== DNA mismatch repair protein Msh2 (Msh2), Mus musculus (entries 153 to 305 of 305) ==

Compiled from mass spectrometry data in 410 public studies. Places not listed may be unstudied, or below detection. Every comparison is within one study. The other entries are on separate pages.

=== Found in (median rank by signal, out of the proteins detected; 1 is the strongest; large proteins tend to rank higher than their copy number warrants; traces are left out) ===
- colon epithelium (Mus musculus with Citrobacter rodentium): no. 2300 of 6300 (1 study)
- CT26 cells: no. 1300 of 2100 (1 study)
- colon (Mus musculus with Citrobacter rodentium): no. 2000 of 4700 (1 study)
- AML12 cells: no. 1900 of 4100 (3 studies, 1500 to 2100)
- tenocytes: no. 2300 of 6200 (1 study)
- muscle stem cells: no. 2300 of 5900 (2 studies, 1300 to 3200)
- gastric epithelial cells: no. 2000 of 4400 (1 study)
- RAW264.7 cells (Mus musculus with Streptococcus suis): no. 1600 of 2800 (1 study)
- retina: no. 2000 of 4600 (8 studies, middle half 1400 to 2600)
- cancer-associated fibroblasts: no. 2300 of 5500 (1 study)
- Neuro-2a cells: no. 2600 of 6900 (3 studies, 2300 to 2700)
- mammary tumor cells: no. 1700 of 2800 (2 studies, 1400 to 2000)
- preosteoclasts: no. 2400 of 5600 (1 study)
- intestinal crypts: no. 2000 of 3800 (2 studies, 1900 to 2100)
- pancreatic cancer cells: no. 2800 of 7100 (1 study)
- 1-cell embryo: no. 1600 of 2500 (1 study)
- cortical neurons: no. 2400 of 5500 (6 studies, 1000 to 3300)
- oocytes and preimplantation embryos: no. 1700 of 2600 (1 study)
- paw skin: no. 2800 of 6900 (2 studies, 2600 to 3000)
- Y1 cells: no. 2000 of 3400 (1 study)
- bone marrow neutrophils: no. 2100 of 4000 (3 studies, 1800 to 2700)
- colon: no. 2900 of 7500 (5 studies, 2000 to 3900)
- jejunum: no. 2500 of 5400 (3 studies, 1300 to 2900)
- forebrain excitatory neurons: no. 2300 of 4700 (1 study)
- gonadal adipose tissue: no. 2800 of 6400 (1 study)
- lung neutrophils: no. 2300 of 4200 (1 study)
- ileum: no. 2800 of 6100 (1 study)
- brain endothelial cells: no. 2900 of 6400 (2 studies, 2500 to 3300)
- striatum: no. 3100 of 7000 (2 studies, 2900 to 3300)
- liver endothelial cells: no. 2400 of 4100 (1 study)
- marginal zone B cells: no. 2600 of 4900 (1 study)
- splenic marginal zone B cells: no. 2600 of 4900 (1 study)
- synovial fluid cells: no. 2100 of 3100 (1 study)
- distal colon: no. 3000 of 6000 (1 study)
- stomach: no. 3400 of 7700 (3 studies, 1900 to 3800)
- kidney: no. 3200 of 6700 (11 studies, middle half 2300 to 3500)
- proximal colon: no. 3100 of 5900 (1 study)
- Paneth cells: no. 2700 of 4600 (1 study)
- microglia: no. 3200 of 6000 (9 studies, middle half 2100 to 4000)
- subcutaneous white adipose tissue: no. 3200 of 6100 (1 study)
- blood basophils: no. 2500 of 3700 (1 study)
- brown adipose tissue: no. 3000 of 5300 (1 study)
- midbrain: no. 3000 of 5100 (1 study)
- Paneth cells (Mus musculus with Salmonella enterica): no. 2800 of 4600 (1 study)
- nucleus pulposus: no. 2800 of 4300 (1 study)
- liver: no. 3500 of 6800 (21 studies, middle half 2700 to 4200)
- pancreatic islets: no. 4100 of 8500 (2 studies, 3600 to 4600)
- lung: no. 3700 of 6800 (10 studies, middle half 3000 to 4000)
- cerebral cortex: no. 3800 of 7000 (4 studies, 1400 to 4500)
- brain: no. 3900 of 6900 (11 studies, middle half 3200 to 4100)
- intestine: no. 4200 of 7800 (2 studies, 3600 to 4800)
- diaphragm: no. 3800 of 6100 (1 study)
- cerebellum: no. 4000 of 6600 (5 studies, 1400 to 4700)
- thoracic aorta: no. 4400 of 7900 (1 study)
- liver sinusoidal endothelial cells: no. 4000 of 6500 (1 study)
- thalamus: no. 4700 of 8800 (1 study)
- prefrontal cortex: no. 3900 of 6200 (1 study)
- heart: no. 4200 of 6800 (2 studies, 4100 to 4300)
- splenic red pulp macrophages: no. 4200 of 6400 (1 study)
- mast cells: no. 4600 of 6600 (1 study)
- cultured microglia: no. 4900 of 7000 (1 study)
- hippocampus: no. 5100 of 7300 (3 studies, 2000 to 5500)
- hippocampal neurons: no. 5400 of 8000 (1 study)
- kidney glomerulus: no. 5700 of 8800 (1 study)
- visceral adipose tissue: no. 5900 of 8700 (1 study)
- subcutaneous adipose tissue: no. 6000 of 8700 (1 study)

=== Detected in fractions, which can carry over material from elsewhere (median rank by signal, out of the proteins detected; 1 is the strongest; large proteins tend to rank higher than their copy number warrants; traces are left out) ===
- embryonic stem cells, nuclear extract: no. 68 of 3200 (2 studies, 44 to 92)
- early differentiated embryonic stem cells, chromatin: no. 100 of 4200 (1 study)
- epiblast stem cells, chromatin: no. 110 of 4000 (1 study)
- embryonic stem cells, chromatin: no. 170 of 3500 (5 studies, 58 to 780)
- embryonic stem cells, cytosol: no. 230 of 3300 (1 study)
- embryonic stem cells, nucleus: no. 330 of 4200 (3 studies, 110 to 370)
- pluripotent stem cells, chromatin: no. 430 of 5600 (1 study)
- stem cells, chromatin: no. 410 of 4300 (1 study)
- embryonic stem cells, mitotic chromosomes: no. 440 of 3100 (1 study)
- embryonic fibroblasts, chromatin gradient fraction 4: no. 470 of 1900 (1 study)
- brain endothelial cells, extracellular vesicles: no. 840 of 4900 (1 study)
- pancreas, soluble fraction: no. 760 of 4000 (1 study)
- bone marrow, cytoplasm: no. 1200 of 7300 (1 study)
- MH-S cells, extracellular vesicles: no. 1100 of 4300 (1 study)
- C2C12 cells, cytoplasm: no. 1500 of 6900 (1 study)
- mesothelial cells, cytosol: no. 1200 of 4200 (1 study)
- bone marrow, membranes: no. 2400 of 8500 (1 study)

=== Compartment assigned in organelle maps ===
- chromatin: kidney, liver

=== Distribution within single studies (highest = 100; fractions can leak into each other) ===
- blastocyst 100, morula 24, 2-cell embryo 8, 8-cell embryo 8, down to metaphase II oocytes 4
- thymus 100, spleen 14
- blastocyst 100, morula 47, 8-cell embryo 40, late 1-cell embryo 35, down to MII oocytes 29
- BV-2 cells 100, microglia 60, cultured microglia 12
- bone marrow 100, spleen 82, small intestine 63, large intestine 50, down to subcutaneous white adipose tissue 25
- paw skin 100, dorsal root ganglion 30, dorsal spinal cord 27, sciatic nerve 23
- fractions of neural stem cells: cytosol 100, whole 69, nucleus 41

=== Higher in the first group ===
- B cells purified from lymph nodes of adult C57BL/6 mice; anti-IgM + anti-CD40 + IL-4 (40 h) vs naive: 1.6-fold (n=3)
- B cells purified from lymph nodes of adult C57BL/6 mice; anti-IgM + IL-4 (40 h) vs naive: 1.6-fold (n=3)
- blastocysts from C57BL/6J female x PWK/PhJ male mice, cultured in vitro from 8-cell embryos vs full-grown oocytes of C57BL/6J female mice; blastocyst vs full-grown oocyte: 140-fold (n=2)
- decellularized extracellular matrix of colon from mice; DSS colitis day 80 vs healthy: 1.8-fold (n=5)
- mouse embryonic fibroblasts and early iPSC colonies during reprogramming with Yamanaka factors; day 3 vs day 0 of reprogramming, wild-type: 2.1-fold (n=3)
- mouse embryonic fibroblasts and early iPSC colonies during reprogramming with Yamanaka factors; day 3 vs day 0 of reprogramming, CYLD-deficient: 2.2-fold (n=3)
- chromatin purified by SPACE from 46C mouse embryonic stem cells; 2i + LIF medium vs serum + LIF medium: 1.8-fold (n=2)
- immortalized bone-marrow-derived macrophages from mice; extracellular lipid IVa vs extracellular Kdo2-lipid A (1 ng/mL, 24 h): 1.6-fold (n=3)
- whole lenses of postnatal day 30 C57BL/6J mice vs whole lenses of postnatal day 1 C57BL/6J mice; postnatal day 30 vs postnatal day 1, wild type: 1.4-fold (n=3)
- liver of male C57BL/6 mice; CCl4 vs olive oil control: 1.5-fold (n=3)
- oocyte-like cells (mini-oocytes) induced in culture from mouse embryonic stem cells vs fully grown oocytes collected from ovaries of mice; 4F mini-oocytes (day 21) vs in vivo fully grown oocytes: 1.7-fold (n=3)
- mouse oocytes and pre-implantation embryos, zona pellucida removed; morula vs 8-cell embryo: 3.1-fold (n=2)
- pancreas of mice; cerulein-induced acute pancreatitis vs sham: 1.5-fold (n=6)
- flow-sorted splenic CD4+ T cells from Plasmodium chabaudi-infected mice at day 6 of infection; activated (CD11a-positive) vs control (CD11a-negative) CD4+ T cells, in P2rx7 knockout mice: 1.7-fold (n=3)

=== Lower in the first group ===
- cytoplasmic fraction of bone marrow cells from INR leukemic mice co-cultured with bone marrow endothelial cells; Compound 27 Elovl1 inhibitor (5 days) vs vehicle: 1.8-fold (n=3)
- sorted CD45-intermediate B220-intermediate IgM-negative pro- and pre-B cell precursors from bone marrow of mice; leukemia with heterozygous mutant IL7R vs control pro/pre-B cells: 1.6-fold (n=3)
- brain of C57BL/6J mice; 4 weeks vs 1 week of age: 1.8-fold (n=9)
- primary CD4+ T cells from mice transduced with an empty vector; CD3/CD28 activation for 24 h vs non-stimulated, empty vector: 1.5-fold (n=4)
- primary CD4+ T cells from mice transduced with an empty vector; CD3/CD28 activation for 48 h vs non-stimulated, empty vector: 1.8-fold (n=4)
- distal colon of mice; treated vs untreated: 1.6-fold (n=8)
- mouse embryonic stem cell-derived gastruloids; 96 h vs 0 h: 1.5-fold (n=3)
- mouse embryonic stem cell-derived gastruloids; 120 h vs 0 h: 1.6-fold (n=3)
- immortalized bone-marrow-derived macrophages from mice; extracellular Kdo2-lipid A (1 ng/mL, 24 h) vs untreated: 1.6-fold (n=3)
- inguinal white adipose tissue of adult male C57BL/6J mice; high-fat diet-induced obesity vs chow-fed control: 2.4-fold (n=5)
- mini-gut organoids grown from mouse Lgr5+ intestinal stem cells in Matrigel; differentiated enterocyte-like state (Wnt inhibition with IWP-2) vs crypt-like state (Wnt stimulation with CHIR99021): 1.8-fold (n=3)
- mini-gut organoids grown in Matrigel from mouse Lgr5+ intestinal stem cells; differentiated (Wnt inhibition, IWP-2) vs crypt-like (Wnt stimulation, CHIR99021): 1.8-fold (n=3)
- kidney of C57BL/6J mice; 4 weeks vs 1 week of age: 2.4-fold (n=10)
- Slc33a1 knockout KPK mouse lung cancer cells; Slc33a1 knockout with empty vector vs Slc33a1 cDNA add-back: 1.4-fold (n=3)
- liver of male C57BL/6 mice; NPLC0393 vs no NPLC0393, both with CCl4: 1.4-fold (n=3)
- liver of C57BL/6J mice; 4 weeks vs 1 week of age: 1.9-fold (n=10)
- cultured primary mouse mast cells; IL-4 vs untreated: 1.9-fold (n=4)
- cultured primary mouse mast cells; IgE and IL-4 vs untreated: 2.4-fold (n=4)
- cultured primary mouse mast cells; IgE and IL-33 vs untreated: 1.6-fold (n=4)
- cultured primary mouse mast cells; IL-4 and IL-33 vs untreated: 1.9-fold (n=4)
- cultured primary mouse mast cells; IgE, IL-4 and IL-33 vs untreated: 2.3-fold (n=4)
- purified monocytic myeloid-derived suppressor cells differentiated ex vivo from bone marrow of C57BL/6 mice vs ex vivo differentiated bone marrow-derived myeloid cells of C57BL/6 mice cultured in B16F0-MCSF conditioned medium; monocytic MDSC vs TAM: 21-fold (n=3)
- neocortex lysate of CD-1 mice; E15.5 vs E14: 1.6-fold (n=3)
- neocortex lysate of CD-1 mice; P0 vs E17: 2.8-fold (n=3)
- mouse NIH-3T3 fibroblasts; valinomycin vs vehicle: quantified only in DMSO control (n=3)
- oocytes isolated from mouse ovaries; postnatal day 5 vs day 2: 3.9-fold (n=6)
- oocytes isolated from mouse ovaries; postnatal day 15 vs day 10: 1.8-fold (n=6)

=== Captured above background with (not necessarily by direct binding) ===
- Strep-Tactin pull-downs from short-term expanded primary CD4+ T cells of mice; CD5-OST pull-down vs wild-type control pull-down, not stimulated: 3.5-fold (n=3)
- Strep-Tactin pull-downs from short-term expanded primary CD4+ T cells of mice; CD5-OST pull-down vs wild-type control pull-down, anti-CD3 and anti-CD4 stimulation for 300 s: quantified only in CD5 300 s (n=3)
- anti-GR ChIP pull-downs from mouse embryonic fibroblasts; anti-GR pull-down vs IgG pull-down, in wild-type cells: quantified only in wild-type GR (n=3)
- anti-FLAG pull-downs from Atg7 knockout mouse embryonic fibroblasts; ATG7(2) pull-down vs empty vector pull-down: 2.2-fold (n=3)
- streptavidin pull-downs of EdU-labelled DNA-bound proteins from murine polyomavirus-infected C57 mouse embryonic fibroblasts; EdU pulse-chase (2 h) vs DMSO control with 2 h chase: 59-fold (n=5)
- streptavidin pull-downs of nuclear lysates from mouse embryonic stem cells expressing BASU-tagged constructs; TAF3 reader-BASU pull-down vs nuclear BASU alone: 2.2-fold (n=4)
- anti-FLAG pull-downs from crosslinked chromatin of mouse embryonic stem cells; Morc3-3xFLAG pull-down vs untagged control pull-down: quantified only in Morc3-FLAG (n=3)
- control-antibody and anti-ESRRB chromatin immunoprecipitates from crosslinked mouse E14 embryonic stem cells; anti-ESRRB IP vs control antibody IP, asynchronous cells: 9.6-fold (n=3)
- anti-FLAG pull-downs from nuclear extracts of mouse P19 cells expressing Trnp1; FLAG-Trnp1 pull-down vs untagged Trnp1 control: 2.2-fold (n=3)
- anti-CD5 pull-downs from mouse thymocytes; CD5 pull-down from wild-type vs Cd5-knockout thymocytes, both pervanadate-treated: 2-fold (n=8)

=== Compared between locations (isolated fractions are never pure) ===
- Mus musculus; isolated brain endothelial cells vs full brain tissue: 2.6-fold higher (n=4)
- FACS-sorted cells from mouse embryonic stem cell-derived gastruloids; BFP-positive vs reporter-negative cells: 1.9-fold higher (n=3)
- Mus musculus; Lgr5-high cells vs Lgr5-low cells: 1.5-fold higher (n=12)
- mouse neural stem cells; nucleus vs whole cell input: 1.7-fold lower (n=4)
- mouse neural stem cells; nucleus vs cytosol: 2.5-fold lower (n=4)
- Mus musculus; outer nuclear layer vs photoreceptor segments, in control mice: 12-fold higher (n=6)
- Mus musculus T-cell blasts; TIS vs parental cell lysate: 31-fold lower (n=3)
- Mus musculus T-cell blasts; exosomes vs parental cell lysate: 15-fold lower (n=3)
- Mus musculus T-cell blasts; TIS vs parental cell lysate: 5.3-fold lower (n=3)
- Mus musculus T-cell blasts; exosomes vs parental cell lysate: 22-fold lower (n=3)
- Mus musculus; thymus vs spleen: 5.8-fold higher (n=3)